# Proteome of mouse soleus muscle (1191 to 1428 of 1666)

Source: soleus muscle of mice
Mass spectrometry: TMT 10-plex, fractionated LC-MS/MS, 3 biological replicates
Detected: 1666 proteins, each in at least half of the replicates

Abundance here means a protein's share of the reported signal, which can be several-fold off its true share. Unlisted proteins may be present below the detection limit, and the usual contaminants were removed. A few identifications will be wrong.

1191. Mustn1 Musculoskeletal embryonic nuclear protein 1; 48 ppm
1192. Art3 Ecto-ADP-ribosyltransferase 3; 48 ppm
1193. Caprin1 Caprin-1; 48 ppm
1194. Hnrnpf Heterogeneous nuclear ribonucleoprotein F; 48 ppm
1195. H2bc7 Histone H2B type 1-F/J/L; 47 ppm
1196. Acot10 Acyl-coenzyme A thioesterase 10, mitochondrial; 47 ppm
1197. Gcdh Glutaryl-CoA dehydrogenase, mitochondrial; 47 ppm
1198. Acacb Acetyl-CoA carboxylase 2; 47 ppm
1199. Fus RNA-binding protein FUS; 47 ppm
1200. Tmed10 Transmembrane emp24 domain-containing protein 10; 47 ppm
1201. Inppl1 Phosphatidylinositol 3,4,5-trisphosphate 5-phosphatase 2; 47 ppm
1202. Sms Spermine synthase; 47 ppm
1203. Adh1 Alcohol dehydrogenase 1; 47 ppm
1204. Fitm1 Fat storage-inducing transmembrane protein 1; 46 ppm
1205. Timm10 Mitochondrial import inner membrane translocase subunit Tim10; 46 ppm
1206. Tubb3 Tubulin beta-3 chain; 46 ppm
1207. Ephx1 Epoxide hydrolase 1; 46 ppm
1208. Ppm1a Protein phosphatase 1A; 46 ppm
1209. Parp3 Protein mono-ADP-ribosyltransferase PARP3; 46 ppm
1210. Acad10 Acyl-CoA dehydrogenase family member 10; 45 ppm
1211. Eif2s2 Eukaryotic translation initiation factor 2 subunit 2; 45 ppm
1212. Rab5b Ras-related protein Rab-5B; 45 ppm
1213. Kpna3 Importin subunit alpha-4; 45 ppm
1214. Cttn Src substrate cortactin; 45 ppm
1215. Cyb5a Cytochrome b5; 45 ppm
1216. Apoc1 Apolipoprotein C-I; 45 ppm
1217. Cryz Quinone oxidoreductase; 45 ppm
1218. Dbt Lipoamide acyltransferase component of branched-chain alpha-keto acid dehydrogenase complex, mitochondrial; 45 ppm
1219. Mgll Monoglyceride lipase; 44 ppm
1220. Tor1aip1 Torsin-1A-interacting protein 1; 44 ppm
1221. Dync1li1 Cytoplasmic dynein 1 light intermediate chain 1; 44 ppm
1222. Sfpq Splicing factor, proline- and glutamine-rich; 44 ppm
1223. Fahd2a Oxaloacetate tautomerase Fahd2a, mitochondrial; 44 ppm
1224. Endog Endonuclease G, mitochondrial; 44 ppm
1225. Ufd1 Ubiquitin recognition factor in ER-associated degradation protein 1; 44 ppm
1226. Slirp SRA stem-loop-interacting RNA-binding protein, mitochondrial; 44 ppm
1227. Ndufb6 NADH dehydrogenase [ubiquinone] 1 beta subcomplex subunit 6; 43 ppm
1228. Mlip Muscular LMNA-interacting protein; 43 ppm
1229. Col18a1 Collagen alpha-1(XVIII) chain; 43 ppm
1230. Mrpl1 Large ribosomal subunit protein uL1m; 43 ppm
1231. Txnl1 Thioredoxin-like protein 1; 43 ppm
1232. Abcf2 ATP-binding cassette sub-family F member 2; 43 ppm
1233. Pmpcb Mitochondrial-processing peptidase subunit beta; 43 ppm
1234. Sync Syncoilin; 43 ppm
1235. Tom1 Target of Myb1 membrane trafficking protein; 42 ppm
1236. F2 Prothrombin; 42 ppm
1237. Pdlim5 PDZ and LIM domain protein 5; 42 ppm
1238. Dnajc11 DnaJ homolog subfamily C member 11; 42 ppm
1239. Txndc5 Thioredoxin domain-containing protein 5; 42 ppm
1240. Lancl2 LanC-like protein 2; 42 ppm
1241. Tsc22d3 TSC22 domain family protein 3; 42 ppm
1242. Arpc5 Actin-related protein 2/3 complex subunit 5; 42 ppm
1243. Mesd LRP chaperone MESD; 41 ppm
1244. Mri1 Methylthioribose-1-phosphate isomerase; 41 ppm
1245. Dync1li2 Cytoplasmic dynein 1 light intermediate chain 2; 41 ppm
1246. Fth1 Ferritin heavy chain; 41 ppm
1247. Tomm20 Mitochondrial import receptor subunit TOM20 homolog; 41 ppm
1248. Chad Chondroadherin; 41 ppm
1249. Ablim2 Actin-binding LIM protein 2; 41 ppm
1250. Iba57 Iron-sulfur cluster assembly factor IBA57, mitochondrial; 40 ppm
1251. Lypla2 Acyl-protein thioesterase 2; 40 ppm
1252. Ap2m1 AP-2 complex subunit mu; 40 ppm
1253. Blvra Biliverdin reductase A; 40 ppm
1254. Tapt1 Transmembrane anterior posterior transformation protein 1; 40 ppm
1255. Gpt Alanine aminotransferase 1; 40 ppm
1256. Copa Coatomer subunit alpha; 40 ppm
1257. Diablo Diablo IAP-binding mitochondrial protein; 40 ppm
1258. Snrpd2 Small nuclear ribonucleoprotein Sm D2; 40 ppm
1259. Ube2k Ubiquitin-conjugating enzyme E2 K; 39 ppm
1260. Hdhd5 Haloacid dehalogenase-like hydrolase domain-containing 5; 39 ppm
1261. Cops8 COP9 signalosome complex subunit 8; 39 ppm
1262. Ide Insulin-degrading enzyme; 39 ppm
1263. Tars1 Threonine--tRNA ligase 1, cytoplasmic; 39 ppm
1264. Snx2 Sorting nexin-2; 39 ppm
1265. Abcf1 ATP-binding cassette sub-family F member 1; 39 ppm
1266. Pak2 Serine/threonine-protein kinase PAK 2; 39 ppm
1267. Hmgb2 High mobility group protein B2; 39 ppm
1268. Mrc1 Macrophage mannose receptor 1; 39 ppm
1269. Myh7b Myosin-7B; 39 ppm
1270. Apmap Adipocyte plasma membrane-associated protein; 39 ppm
1271. Fahd1 Oxaloacetate tautomerase FAHD1, mitochondrial; 38 ppm
1272. Cmas N-acylneuraminate cytidylyltransferase; 38 ppm
1273. Pfdn1 Prefoldin subunit 1; 38 ppm
1274. Ap2a2 AP-2 complex subunit alpha-2; 38 ppm
1275. Abcc9 ATP-binding cassette sub-family C member 9; 38 ppm
1276. Rap1a Ras-related protein Rap-1A; 38 ppm
1277. Hbb-b2 Hemoglobin subunit beta-2; 38 ppm
1278. Map1b Microtubule-associated protein 1B; 38 ppm
1279. Myh10 Myosin-10; 38 ppm
1280. Aco1 Cytoplasmic aconitate hydratase; 38 ppm
1281. Trappc3 Trafficking protein particle complex subunit 3; 38 ppm
1282. Isoc1 Isochorismatase domain-containing protein 1; 38 ppm
1283. Aldh1a7 Aldehyde dehydrogenase, cytosolic 1; 38 ppm
1284. Nono Non-POU domain-containing octamer-binding protein; 37 ppm
1285. Atp1b2 Sodium/potassium-transporting ATPase subunit beta-2; 37 ppm
1286. Itih3 Inter-alpha-trypsin inhibitor heavy chain H3; 37 ppm
1287. Nras GTPase NRas; 37 ppm
1288. Rab5c Ras-related protein Rab-5C; 37 ppm
1289. Vps26a Vacuolar protein sorting-associated protein 26A; 37 ppm
1290. Alyref THO complex subunit 4; 37 ppm
1291. Rpn2 Dolichyl-diphosphooligosaccharide--protein glycosyltransferase subunit 2; 37 ppm
1292. Eif4g2 Eukaryotic translation initiation factor 4 gamma 2; 37 ppm
1293. Hspbp1 Hsp70-binding protein 1; 37 ppm
1294. Hrg Histidine-rich glycoprotein; 37 ppm
1295. Nmt1 Glycylpeptide N-tetradecanoyltransferase 1; 37 ppm
1296. Arpp19 cAMP-regulated phosphoprotein 19; 36 ppm
1297. Sf3b3 Splicing factor 3B subunit 3; 36 ppm
1298. Map2k1 Dual specificity mitogen-activated protein kinase kinase 1; 36 ppm
1299. Magt1 Dolichyl-diphosphooligosaccharide--protein glycosyltransferase subunit MAGT1; 36 ppm
1300. Slc27a1 Long-chain fatty acid transport protein 1; 36 ppm
1301. Gmps GMP synthase [glutamine-hydrolyzing]; 35 ppm
1302. Dusp23 Dual specificity protein phosphatase 23; 35 ppm
1303. Tbcb Tubulin-folding cofactor B; 35 ppm
1304. Impa1 Inositol monophosphatase 1; 35 ppm
1305. Sirt2 NAD-dependent protein deacetylase sirtuin-2; 35 ppm
1306. Aarsd1 Alanyl-tRNA editing protein Aarsd1; 35 ppm
1307. Impdh2 Inosine-5'-monophosphate dehydrogenase 2; 35 ppm
1308. Esyt1 Extended synaptotagmin-1; 35 ppm
1309. Dync1i2 Cytoplasmic dynein 1 intermediate chain 2; 35 ppm
1310. Septin11 Septin-11; 34 ppm
1311. Ap2a1 AP-2 complex subunit alpha-1; 34 ppm
1312. Nek7 Serine/threonine-protein kinase Nek7; 34 ppm
1313. Gnas Guanine nucleotide-binding protein G(s) subunit alpha isoforms XLas; 34 ppm
1314. Tnmd Tenomodulin; 34 ppm
1315. Lrpap1 Alpha-2-macroglobulin receptor-associated protein; 34 ppm
1316. Aimp2 Aminoacyl tRNA synthase complex-interacting multifunctional protein 2; 34 ppm
1317. Usp9x Ubiquitin carboxyl-terminal hydrolase 9X; 34 ppm
1318. Ddah2 Putative hydrolase DDAH2; 34 ppm
1319. Eif3l Eukaryotic translation initiation factor 3 subunit L; 34 ppm
1320. Cst3 Cystatin-C; 33 ppm
1321. Qki KH domain-containing RNA-binding protein QKI; 33 ppm
1322. Dctn3 Dynactin subunit 3; 33 ppm
1323. Atp6v1b2 V-type proton ATPase subunit B, brain isoform; 33 ppm
1324. Rpl38 Large ribosomal subunit protein eL38; 33 ppm
1325. Nceh1 Neutral cholesterol ester hydrolase 1; 33 ppm
1326. Mtpn Myotrophin; 33 ppm
1327. Itgb1 Integrin beta-1; 33 ppm
1328. U2af1 Splicing factor U2AF 35 kDa subunit; 33 ppm
1329. Grn Progranulin; 32 ppm
1330. Cox6a2 Cytochrome c oxidase subunit 6A2, mitochondrial; 32 ppm
1331. Pdk1 [Pyruvate dehydrogenase (acetyl-transferring)] kinase isozyme 1, mitochondrial; 32 ppm
1332. Set Protein SET; 32 ppm
1333. Cp Ceruloplasmin; 32 ppm
1334. Ahcyl2 Putative adenosylhomocysteinase 3; 32 ppm
1335. Emc7 Endoplasmic reticulum membrane protein complex subunit 7; 32 ppm
1336. Ndufaf2 NADH dehydrogenase [ubiquinone] 1 alpha subcomplex assembly factor 2; 32 ppm
1337. Rcsd1 CapZ-interacting protein; 32 ppm
1338. Manf Mesencephalic astrocyte-derived neurotrophic factor; 32 ppm
1339. Camk2d Calcium/calmodulin-dependent protein kinase type II subunit delta; 32 ppm
1340. Naxd ATP-dependent (S)-NAD(P)H-hydrate dehydratase; 32 ppm
1341. Emc1 ER membrane protein complex subunit 1; 32 ppm
1342. Creld1 Protein disulfide isomerase Creld1; 32 ppm
1343. Thrap3 Thyroid hormone receptor-associated protein 3; 32 ppm
1344. Eif3e Eukaryotic translation initiation factor 3 subunit E; 32 ppm
1345. Tmem38b Trimeric intracellular cation channel type B; 32 ppm
1346. Lpp Lipoma-preferred partner homolog; 31 ppm
1347. Cul2 Cullin-2; 31 ppm
1348. Pcolce Procollagen C-endopeptidase enhancer 1; 31 ppm
1349. Ran GTP-binding nuclear protein Ran; 31 ppm
1350. Atp6v1e1 V-type proton ATPase subunit E 1; 31 ppm
1351. Rab6a Ras-related protein Rab-6A; 31 ppm
1352. Mrpl28 Large ribosomal subunit protein bL28m; 31 ppm
1353. Rad23b UV excision repair protein RAD23 homolog B; 31 ppm
1354. Dnajc3 DnaJ homolog subfamily C member 3; 30 ppm
1355. M6pr Cation-dependent mannose-6-phosphate receptor; 30 ppm
1356. Actbl2 Beta-actin-like protein 2; 30 ppm
1357. Mfap2 Microfibrillar-associated protein 2; 30 ppm
1358. Mrpl11 Large ribosomal subunit protein uL11m; 30 ppm
1359. Tomm40 Mitochondrial import receptor subunit TOM40 homolog; 30 ppm
1360. Akt1 RAC-alpha serine/threonine-protein kinase; 30 ppm
1361. Efemp1 EGF-containing fibulin-like extracellular matrix protein 1; 30 ppm
1362. Nub1 NEDD8 ultimate buster 1; 30 ppm
1363. Itih2 Inter-alpha-trypsin inhibitor heavy chain H2; 30 ppm
1364. As3mt Arsenite methyltransferase; 30 ppm
1365. Cyb5b Cytochrome b5 type B; 30 ppm
1366. Prkag1 5'-AMP-activated protein kinase subunit gamma-1; 30 ppm
1367. Gnb2 Guanine nucleotide-binding protein G(I)/G(S)/G(T) subunit beta-2; 29 ppm
1368. Sun1 SUN domain-containing protein 1; 29 ppm
1369. Clic4 Chloride intracellular channel protein 4; 29 ppm
1370. Cul4a Cullin-4A; 29 ppm
1371. Pepd Xaa-Pro dipeptidase; 29 ppm
1372. Nqo2 Ribosyldihydronicotinamide dehydrogenase [quinone]; 28 ppm
1373. Hk1 Hexokinase-1; 28 ppm
1374. Ppil1 Peptidyl-prolyl cis-trans isomerase-like 1; 28 ppm
1375. Arf5 ADP-ribosylation factor 5; 28 ppm
1376. Apod Apolipoprotein D; 28 ppm
1377. Ethe1 Persulfide dioxygenase ETHE1, mitochondrial; 28 ppm
1378. Cops7a COP9 signalosome complex subunit 7a; 28 ppm
1379. Rras Ras-related protein R-Ras; 28 ppm
1380. Mybbp1a Myb-binding protein 1A; 28 ppm
1381. Fscn1 Fascin; 28 ppm
1382. Tma7 Translation machinery-associated protein 7; 28 ppm
1383. Vbp1 Prefoldin subunit 3; 28 ppm
1384. Naa15 N-alpha-acetyltransferase 15, NatA auxiliary subunit; 28 ppm
1385. Actr1b Beta-centractin; 28 ppm
1386. Sec31a Protein transport protein Sec31A; 27 ppm
1387. Sh3bgrl3 SH3 domain-binding glutamic acid-rich-like protein 3; 27 ppm
1388. Cobl Protein cordon-bleu; 27 ppm
1389. Ube2v2 Ubiquitin-conjugating enzyme E2 variant 2; 27 ppm
1390. Aldh5a1 Succinate-semialdehyde dehydrogenase, mitochondrial; 27 ppm
1391. Psmd5 26S proteasome non-ATPase regulatory subunit 5; 27 ppm
1392. Limch1 LIM and calponin homology domains-containing protein 1; 27 ppm
1393. Eif4e Eukaryotic translation initiation factor 4E; 27 ppm
1394. Dglucy D-glutamate cyclase, mitochondrial; 26 ppm
1395. Clic5 Chloride intracellular channel protein 5; 26 ppm
1396. Tst Thiosulfate sulfurtransferase; 26 ppm
1397. Msrb3 Methionine-R-sulfoxide reductase B3, mitochondrial; 26 ppm
1398. Pals2 Protein PALS2; 26 ppm
1399. Serpina3m Serine protease inhibitor A3M; 26 ppm
1400. Alpk3 Alpha-protein kinase 3; 26 ppm
1401. Dynlrb1 Dynein light chain roadblock-type 1; 26 ppm
1402. Pcyt1a Choline-phosphate cytidylyltransferase A; 25 ppm
1403. Eif5 Eukaryotic translation initiation factor 5; 25 ppm
1404. Rpl15 Large ribosomal subunit protein eL15; 25 ppm
1405. Rab8a Ras-related protein Rab-8A; 25 ppm
1406. Flnb Filamin-B; 25 ppm
1407. Crkl Crk-like protein; 25 ppm
1408. Hmgn1 Non-histone chromosomal protein HMG-14; 25 ppm
1409. Hnrnpdl Heterogeneous nuclear ribonucleoprotein D-like; 25 ppm
1410. Ehbp1l1 EH domain-binding protein 1-like protein 1; 25 ppm
1411. Rps17 Small ribosomal subunit protein eS17; 25 ppm
1412. Tars3 Threonine--tRNA ligase 2, cytoplasmic; 25 ppm
1413. Slc16a3 Monocarboxylate transporter 4; 25 ppm
1414. Eif2a Eukaryotic translation initiation factor 2A; 25 ppm
1415. Fsd2 Fibronectin type III and SPRY domain-containing protein 2; 25 ppm
1416. Acad11 Acyl-CoA dehydrogenase family member 11; 24 ppm
1417. Eif2s1 Eukaryotic translation initiation factor 2 subunit 1; 24 ppm
1418. Isca1 Iron-sulfur cluster assembly 1 homolog, mitochondrial; 24 ppm
1419. Orm1 Alpha-1-acid glycoprotein 1; 24 ppm
1420. Prkcq Protein kinase C theta type; 24 ppm
1421. Pgam5 Serine/threonine-protein phosphatase PGAM5, mitochondrial; 24 ppm
1422. Col2a1 Collagen alpha-1(II) chain; 23 ppm
1423. Uap1l1 UDP-N-acetylhexosamine pyrophosphorylase-like protein 1; 23 ppm
1424. Apip Methylthioribulose-1-phosphate dehydratase; 23 ppm
1425. Srp54 Signal recognition particle subunit SRP54; 23 ppm
1426. Fyco1 FYVE and coiled-coil domain-containing protein 1; 23 ppm
1427. Rab12 Ras-related protein Rab-12; 23 ppm
1428. Bzw1 eIF5-mimic protein 2; 23 ppm